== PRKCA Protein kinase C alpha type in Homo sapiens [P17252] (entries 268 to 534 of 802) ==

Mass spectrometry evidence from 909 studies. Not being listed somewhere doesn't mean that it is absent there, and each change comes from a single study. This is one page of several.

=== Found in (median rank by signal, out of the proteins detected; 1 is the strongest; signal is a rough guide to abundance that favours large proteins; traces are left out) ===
  temporal artery | no. 1800 of 4200 (1 study)
  brain endothelial cells | no. 2500 of 8500 (1 study)
  U251 cells | no. 2000 of 5400 (3 studies, 2000 to 2800)
  HFF-1 cells (Homo sapiens with Human betaherpesvirus 5) | no. 2000 of 5100 (1 study)
  Kasumi-1 cells | no. 1800 of 4500 (2 studies, 1500 to 2200)
  ML-2 cells | no. 2100 of 5800 (1 study)
  pancreatic tumor | no. 2500 of 8200 (2 studies, 1900 to 3200)
  WPMY-1 cells | no. 1500 of 3100 (1 study)
  AsPC-1 cells | no. 1800 of 4000 (3 studies, 1100 to 1900)
  pancreatic cancer cells | no. 2300 of 7000 (2 studies, 760 to 3900)
  RPE1 cells | no. 1700 of 3800 (4 studies, 1200 to 2800)
  HPAC cells | no. 2200 of 6100 (1 study)
  NCI-H1975 cells | no. 2100 of 5500 (2 studies, 2000 to 2200)
  myoblasts | no. 1600 of 3400 (1 study)
  H4 cells | no. 2000 of 5100 (1 study)
  hTERT-BJ-5ta fibroblasts | no. 1400 of 2300 (1 study)
  NUGC-4 cells | no. 1400 of 2300 (1 study)
  HepG2 cells | no. 2200 of 6000 (20 studies, middle half 1500 to 2900)
  differentiated neurons | no. 1600 of 3200 (1 study)
  medulloblastoma tumor | no. 2600 of 8300 (1 study)
  OE19 cells | no. 1600 of 3200 (1 study)
  ovary | no. 1700 of 3600 (2 studies, 1300 to 2200)
  ABC-1 cells | no. 1600 of 3300 (1 study)
  CD3+ T cells | no. 1600 of 3100 (1 study)
  PC-3 cells | no. 2300 of 6400 (9 studies, middle half 2100 to 2400)
  kidney | no. 1800 of 3900 (5 studies, 970 to 2500)
  SUIT-2 cells | no. 1400 of 2500 (1 study)
  blood | no. 1700 of 3400 (1 study)
  colon | no. 1900 of 4400 (4 studies, 1200 to 2600)
  microglia | no. 2400 of 7200 (1 study)
  cardiac endothelial cells | no. 2600 of 8400 (1 study)
  QBI-293 cells | no. 2400 of 7000 (1 study)
  Calu-3 cells | no. 2500 of 7400 (2 studies, 2300 to 2700)
  HFF-1 cells | no. 2100 of 5400 (3 studies, 1700 to 2300)
  A549-ACE2 cells | no. 2300 of 6000 (2 studies, 2000 to 2500)
  differentiated neural progenitor cells | no. 2200 of 5900 (1 study)
  monocytes | no. 1800 of 3900 (1 study)
  trophectoderm stem cells | no. 1600 of 3000 (1 study)
  bone marrow mesenchymal stromal cells | no. 2100 of 4800 (2 studies, 1500 to 2600)
  Huh7 cells (Homo sapiens with Severe acute respiratory syndrome coronavirus 2) | no. 2600 of 7600 (1 study)
  myoblasts (Homo sapiens with Zika virus) | no. 1700 of 3300 (1 study)
  tumor | no. 2400 of 6200 (1 study)
  adipose-derived stem cells | no. 1700 of 3100 (1 study)
  dermal microvascular endothelial cells | no. 2500 of 6700 (2 studies, 1700 to 3300)
  MKL-1 cells (Homo sapiens with Merkel cell polyomavirus) | no. 1900 of 3900 (1 study)
  H460 cells | no. 2400 of 6500 (1 study)
  internal thoracic artery endothelial cells | no. 1700 of 3000 (1 study)
  liver | no. 2100 of 4900 (14 studies, middle half 1700 to 2600)
  HLE-B3 cells | no. 2100 of 4600 (1 study)
  MD55A3 cells | no. 2700 of 7700 (1 study)
  glomerulus | no. 1600 of 2900 (2 studies, 650 to 2600)
  A549-ACE2 cells (Homo sapiens with Severe acute respiratory syndrome coronavirus 2) | no. 2400 of 6000 (2 studies, 2000 to 2700)
  pancreas | no. 2400 of 6300 (2 studies, 2000 to 2900)
  MEG-01 cells | no. 2600 of 7300 (2 studies, 1600 to 3700)
  liver endothelial cells | no. 2800 of 8400 (1 study)
  aortic endothelial cells | no. 2400 of 6100 (2 studies, 2200 to 2600)
  cholangiocytes | no. 2700 of 7500 (1 study)
  PC-3 and PC-3M cells | no. 1600 of 2600 (1 study)
  SGBS preadipocytes | no. 1600 of 2600 (1 study)
  cardiac microtissue | no. 1800 of 3300 (1 study)
  THP-1 cells | no. 2400 of 5900 (12 studies, middle half 2100 to 3100)
  exocrine pancreas parenchyma | no. 2400 of 5900 (1 study)
  C-28/I2 cells | no. 2000 of 3800 (1 study)
  mature monocyte-derived dendritic cells (Homo sapiens with human herpesvirus 1) | no. 2000 of 3800 (1 study)
  HUVEC | no. 2500 of 6300 (6 studies, 1100 to 4500)
  SK-N-BE(2) cells (Homo sapiens with Human alphaherpesvirus 3) | no. 2400 of 5600 (1 study)
  monocyte-derived macrophages | no. 2300 of 5000 (6 studies, 840 to 3200)
  RCC4 cells | no. 2500 of 6300 (1 study)
  CD8+ CAR-T cells | no. 2600 of 6400 (1 study)
  lung microvascular endothelial cells | no. 2200 of 4600 (1 study)
  NCI-H838 cells | no. 1800 of 3100 (1 study)
  MM.1S cells | no. 2400 of 5600 (8 studies, middle half 1900 to 2900)
  HL-60 cells | no. 2400 of 5500 (2 studies, 2200 to 2600)
  lung tumor | no. 2200 of 4700 (3 studies, 1400 to 2400)
  HPNE cells | no. 2300 of 4900 (1 study)
  SKM-1 cells | no. 2500 of 6000 (1 study)
  interventricular septum | no. 2400 of 5400 (1 study)
  monocyte-derived mature dendritic cells | no. 2000 of 3900 (1 study)
  tonsil | no. 1500 of 2200 (1 study)
  monocyte-derived mature dendritic cells (Homo sapiens with Human alphaherpesvirus 1) | no. 2000 of 3900 (1 study)
  pancreatic stroma | no. 2400 of 5300 (1 study)
  K562 cells | no. 2700 of 7000 (15 studies, middle half 2200 to 3100)
  HEK293 cells | no. 2800 of 7100 (32 studies, middle half 2300 to 3200)
  brown adipocytes | no. 1800 of 3100 (1 study)
  ES-2 cells | no. 2300 of 4800 (1 study)
  macrophages | no. 2000 of 3900 (1 study)
  KM12 cells | no. 2100 of 4300 (1 study)
  NALM-6 cells | no. 3000 of 8100 (1 study)
  Huh7 cells (Homo sapiens with SARS coronavirus) | no. 2700 of 6500 (1 study)
  MFM223 and MDA-MB-231 cells | no. 2800 of 6900 (1 study)
  low-grade serous ovarian carcinoma cell lines | no. 2400 of 5500 (1 study)
  kidney organoids | no. 2200 of 4200 (1 study)
  SK-HEP-1 cells | no. 2000 of 3600 (1 study)
  bone marrow plasma cells | no. 2100 of 3900 (1 study)
  K029A cells | no. 2600 of 6300 (1 study)
  iPSC-derived cardioids | no. 2300 of 4600 (1 study)
  OECM-1 cells | no. 2700 of 6700 (1 study)
  BT40 cells | no. 2300 of 4600 (1 study)
  CD8+ T cells | no. 1800 of 2800 (2 studies, 1700 to 1900)
  enteroids | no. 2700 of 6300 (1 study)
  monocyte-derived mature dendritic cells (Homo sapiens with Human alphaherpesvirus 2) | no. 2100 of 3900 (1 study)
  pleura | no. 2500 of 5500 (1 study)
  PLB-985 cells | no. 2600 of 5900 (1 study)
  KYSE-270 cells | no. 3100 of 8300 (1 study)
  SK-MEL-147 cells | no. 3000 of 8000 (1 study)
  brain organoids (Homo sapiens with Oropouche virus) | no. 2500 of 5200 (1 study)
  A549-ACE2 cells (Homo sapiens with Severe acute respiratory syndrome-related coronavirus) | no. 2600 of 5700 (1 study)
  hepatocyte spheroids | no. 1900 of 3200 (1 study)
  keratinocytes | no. 2400 of 4900 (1 study)
  SKOV3-IP1 cells | no. 2700 of 6300 (1 study)
  Ramos cells | no. 2600 of 5500 (4 studies, 1800 to 3800)
  Hs 766T cells | no. 1800 of 2700 (1 study)
  H1792 cells | no. 1900 of 2900 (1 study)
  DKFZ-BT66 cells | no. 2600 of 5700 (1 study)
  Hep3B2.1-7 cells | no. 2800 of 6600 (1 study)
  SEM cells | no. 3100 of 8100 (1 study)
  bone marrow stromal stem cells | no. 2100 of 3700 (1 study)
  Huh7 cells | no. 3000 of 7400 (9 studies, middle half 2500 to 4400)
  choroid plexus organoids | no. 2800 of 6300 (1 study)
  293T cells (Homo sapiens with Severe acute respiratory syndrome coronavirus 2) | no. 3000 of 7600 (1 study)
  regulatory T cells | no. 2000 of 3100 (1 study)
  SF188 cells | no. 1800 of 2800 (1 study)
  SK-OV-3 cells | no. 2500 of 4900 (2 studies, 2200 to 2700)
  left ventricle | no. 2600 of 5600 (4 studies, 2500 to 3800)
  MCF-7 cells | no. 3100 of 7600 (10 studies, middle half 2200 to 4200)
  SU.86.86 cells | no. 3100 of 7900 (1 study)
  mature monocyte-derived dendritic cells (Homo sapiens with human herpesvirus 2) | no. 2200 of 3800 (1 study)
  293T cells | no. 3100 of 7600 (1 study)
  induced neurons | no. 3100 of 7600 (3 studies, 2200 to 4100)
  glioblastoma stem cells | no. 2100 of 3400 (1 study)
  intestinal epithelial cell monolayers | no. 2600 of 5500 (1 study)
  KM12C cells | no. 2900 of 6800 (1 study)
  EBC-1 cells | no. 3000 of 7100 (1 study)
  mature monocyte-derived dendritic cells | no. 2200 of 3800 (1 study)
  amniotic fluid cells | no. 1900 of 2700 (1 study)
  NCI-H660 cells | no. 3500 of 9500 (1 study)
  MM6 cells | no. 2800 of 5900 (1 study)
  leukemic stem/progenitor cells | no. 3200 of 7800 (1 study)
  SNU-C5 cells (Homo sapiens with Escherichia coli) | no. 3500 of 9100 (1 study)
  HK-2 cells (Homo sapiens with Severe acute respiratory syndrome coronavirus 2) | no. 2400 of 4300 (1 study)
  medulloblastoma | no. 3200 of 7700 (2 studies, 2500 to 3800)
  colon mucosa | no. 2200 of 3700 (4 studies, 1500 to 2400)
  SK-BR-3 cells | no. 2700 of 5600 (1 study)
  DKFZ-BT40 cells | no. 2700 of 5600 (1 study)
  melanoma | no. 2800 of 6100 (2 studies, 2400 to 3300)
  skeletal muscle fibers | no. 2100 of 3200 (1 study)
  iPSC-derived neuronal cells | no. 3200 of 7600 (1 study)
  dermal lymphatic endothelial cells | no. 2500 of 4600 (1 study)
  TEX cells | no. 3000 of 6800 (1 study)
  mobilized peripheral blood CD34+ cells | no. 3400 of 8300 (1 study)
  NB4 cells | no. 2600 of 4900 (2 studies, 2200 to 3000)
  T-REx-293 cells | no. 3100 of 7100 (2 studies, 2400 to 3800)
  primary hepatocytes | no. 2700 of 5400 (2 studies, 2300 to 3100)
  left atrium | no. 2700 of 5300 (1 study)
  DU145 cells | no. 2900 of 6000 (1 study)
  gastric cancer cell lines | no. 3200 of 7500 (1 study)
  hepatocytes | no. 2400 of 4100 (5 studies, 1700 to 2900)
  endothelial colony forming cells | no. 3400 of 8300 (1 study)
  A375R cells | no. 2800 of 5600 (1 study)
  LP-1 cells | no. 3400 of 8100 (1 study)
  JHOC-5 cells | no. 3100 of 6900 (2 studies, 2800 to 3500)
  Caco-2 cells (Homo sapiens with Severe acute respiratory syndrome coronavirus 2) | no. 3000 of 6300 (2 studies, 2000 to 4000)
  A375 cells | no. 3000 of 6200 (8 studies, middle half 2600 to 3400)
  exocrine pancreas | no. 2900 of 5800 (2 studies, 2800 to 3000)
  peripheral blood AML blasts | no. 2800 of 5500 (1 study)
  kidney tubules | no. 2700 of 5000 (1 study)
  SNU-C5 cells | no. 3400 of 8000 (1 study)
  esophagus | no. 2600 of 4700 (2 studies, 2200 to 3000)
  skull | no. 2500 of 4200 (2 studies, 2000 to 2900)
  right atrium | no. 2800 of 5200 (2 studies, 2500 to 3100)
  KM12SM cells | no. 3200 of 6700 (1 study)
  KBM-7 cells | no. 3400 of 7500 (1 study)
  T47D cells | no. 2700 of 4800 (1 study)
  OPM-2 cells | no. 3500 of 8100 (1 study)
  AMO-1 cells | no. 2500 of 3900 (2 studies, 1600 to 3400)
  colorectal tumor | no. 2800 of 5100 (4 studies, 1900 to 3700)
  coronary artery endothelial cells | no. 2700 of 4700 (3 studies, 1000 to 2900)
  A673 cells | no. 3000 of 5900 (2 studies, 2600 to 3500)
  iPSC-derived retinal pigment epithelium | no. 3400 of 7600 (1 study)
  liver sinusoidal endothelial cells | no. 3300 of 6800 (1 study)
  liver metastasis | no. 3300 of 7000 (1 study)
  embryonic stem cells | no. 3600 of 8100 (4 studies, 3000 to 4900)
  AML blasts | no. 2800 of 5000 (1 study)
  cardiac organoids | no. 2800 of 5000 (2 studies, 1900 to 3700)
  neurons | no. 3100 of 5800 (1 study)
  OCI-AML5 cells | no. 3100 of 5900 (1 study)
  ovarian tumor | no. 3500 of 7300 (3 studies, 3000 to 3900)
  NCI-H929 cells | no. 3700 of 8500 (1 study)
  placenta barrier model | no. 3400 of 7000 (1 study)
  22Rv1 cells | no. 2900 of 5100 (3 studies, 1800 to 3000)
  jejunal enterocytes | no. 3200 of 6200 (1 study)
  SeAx cells | no. 2400 of 3500 (1 study)
  SW1463 cells | no. 3800 of 8600 (1 study)
  HEK293T cells (Homo sapiens with Severe acute respiratory syndrome coronavirus 2) | no. 3000 of 5200 (1 study)
  HT-29 cells | no. 3700 of 8000 (4 studies, 2000 to 5700)
  LS180 cells | no. 4300 of 11000 (1 study)
  femoral artery | no. 2500 of 3600 (1 study)
  embryoid bodies | no. 3500 of 7200 (1 study)
  double-positive cells | no. 3200 of 5800 (1 study)
  SD-1 cells | no. 3200 of 5700 (1 study)
  NBL-S cells | no. 2600 of 3900 (1 study)
  iPSC-derived endothelial cells | no. 3500 of 6700 (1 study)
  HMy2.C1R cells | no. 3700 of 7700 (1 study)
  anterior lens capsule | no. 3100 of 5500 (1 study)
  myocardium | no. 3300 of 6000 (1 study)
  HEK293T cells | no. 3500 of 6700 (22 studies, middle half 2700 to 3900)
  cultured cancer cells | no. 3900 of 8300 (1 study)
  iPSC-derived cardiomyocytes | no. 3400 of 6300 (4 studies, 1600 to 3900)
  A1847 cells | no. 2900 of 4400 (1 study)
  OVCAR-3 cells | no. 4000 of 8700 (2 studies, 3200 to 4900)
  cancer cell lines | no. 3500 of 6600 (1 study)
  intermediate monocytes | no. 2800 of 4100 (1 study)
  heart | no. 2900 of 4200 (1 study)
  umbilical vein endothelial cells | no. 3300 of 5500 (4 studies, 1200 to 4300)
  SW1990 cells | no. 3700 of 7000 (1 study)
  Capan-2 cells | no. 3100 of 4900 (1 study)
  HUVEC-CS cells | no. 3400 of 5900 (1 study)
  stem cell-derived cerebral organoids | no. 3400 of 5600 (1 study)
  OCI-AML3 cells | no. 3100 of 4500 (2 studies, 2000 to 4100)
  induced hepatocytes | no. 3500 of 5900 (1 study)
  HCT116 cells | no. 3900 of 7000 (10 studies, middle half 3300 to 4100)
  LS174T cells | no. 3600 of 6000 (1 study)
  DLD-1 cells | no. 4500 of 9300 (2 studies, 4400 to 4500)
  SCaBER cells | no. 3400 of 5400 (1 study)
  H441 cells | no. 4100 of 7700 (2 studies, 3500 to 4700)
  SW480 cells | no. 3900 of 6900 (7 studies, 2000 to 5400)
  SIG-M5 cells | no. 3600 of 5800 (1 study)
  BT-474 cells | no. 3500 of 5600 (3 studies, 2300 to 4600)
  OV81.2 cells | no. 4000 of 7200 (1 study)
  Burkitt lymphoma tumor | no. 3300 of 4900 (1 study)
  NCI-H2030 cells | no. 3800 of 6500 (2 studies, 2800 to 4900)
  OCI-AML2 cells | no. 3700 of 6100 (1 study)
  THP-1 cells (Homo sapiens with Semliki Forest virus) | no. 3400 of 4900 (1 study)
  prostate cancer cells | no. 4400 of 8400 (2 studies, 3300 to 5500)
  PEO1 cells | no. 3800 of 6300 (1 study)
  MOLM-13 cells | no. 4200 of 7600 (2 studies, 3800 to 4700)
  jejunal mucosa | no. 3900 of 6400 (1 study)
  cultured adipocytes | no. 3800 of 6000 (1 study)
  H1299 cells | no. 4200 of 7500 (2 studies, 3700 to 4800)
  Ishikawa cells | no. 4100 of 6800 (1 study)
  neural progenitor cells | no. 4000 of 6500 (4 studies, 480 to 5200)
  MIA PaCa-2 cells | no. 4200 of 7000 (3 studies, 2700 to 5300)
  WM239A cells | no. 4300 of 7200 (1 study)
  EGI-1 cells | no. 3800 of 5800 (1 study)
  MCF10A cells | no. 4300 of 7200 (5 studies, 3400 to 4400)
  induced pluripotent stem cells | no. 4500 of 7800 (7 studies, 2900 to 4900)
  MV4-11 cells | no. 4400 of 7400 (3 studies, 1500 to 4600)
  vertebra | no. 3900 of 5700 (1 study)
  tumor pericytes | no. 3800 of 5600 (1 study)
  Caco-2 cells | no. 4300 of 7100 (2 studies, 4000 to 4600)
  iPSC-derived midbrain dopaminergic neurons | no. 4200 of 6800 (2 studies, 4100 to 4300)
  D283 Med cells | no. 5100 of 9600 (1 study)
  peripheral blood leukemia cells | no. 3900 of 5600 (3 studies, 2900 to 3900)
  soleus muscle | no. 4000 of 5800 (1 study)
  Merkel cell carcinoma xenograft tumor (Homo sapiens with Mus musculus) | no. 5400 of 11000 (1 study)
  lymphoma cell lines | no. 5000 of 9100 (1 study)
  MDA-MB-468 cells | no. 4800 of 8200 (2 studies, 3300 to 6300)
  urothelial cells | no. 4700 of 7500 (1 study)
  NCI-H1568 cells | no. 4600 of 7200 (1 study)
  AML cells | no. 4400 of 6600 (1 study)
  cultured breast cell line | no. 4600 of 6900 (1 study)
  colon goblet cells | no. 4500 of 6800 (1 study)
  GP2d cells | no. 4600 of 6700 (1 study)
  THP-1 macrophages (Homo sapiens with Vaccinia virus) | no. 4800 of 7200 (1 study)
  Flp-In T-REx 293 cells | no. 5200 of 8300 (1 study)
  transplanted colon organoids | no. 4700 of 6700 (1 study)
  HAP1 cells | no. 5100 of 8100 (4 studies, 2000 to 5700)